**PF3D7_0622500 – 16S rRNA (uracil(1498)-N(3))-methyltransferase in Plasmodium falciparum [C6KT62]**

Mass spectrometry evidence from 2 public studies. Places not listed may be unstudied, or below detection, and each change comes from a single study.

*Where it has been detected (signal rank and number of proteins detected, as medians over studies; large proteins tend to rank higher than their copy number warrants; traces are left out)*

• cultured cells — rank 1300 of 4100 (1 study)
• gametocytes — rank 3200 of 4700 (1 study)
• asexual blood stage (Plasmodium falciparum with Homo sapiens) — rank 4100 of 5900 (1 study)

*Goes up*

• Plasmodium falciparum gametocytes in cultured human red blood cells; GD1 knockout vs wild type, day 5: 1.6× (n=5)